Triticum aestivum chitinase (LOC123045882) [A0A3B6C8Z7]

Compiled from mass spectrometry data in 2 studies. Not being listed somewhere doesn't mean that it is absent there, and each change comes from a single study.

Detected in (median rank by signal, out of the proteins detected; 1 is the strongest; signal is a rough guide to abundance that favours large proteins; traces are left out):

* leaf | #930 of 4100 (1 study)
* root | #2600 of 6100 (1 study)

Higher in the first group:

* drought (20% PEG-6000, 8 days) vs control, in leaves of hydroponically grown wheat seedlings (cultivar Leningradskaya 6): 1.8-fold (n=3)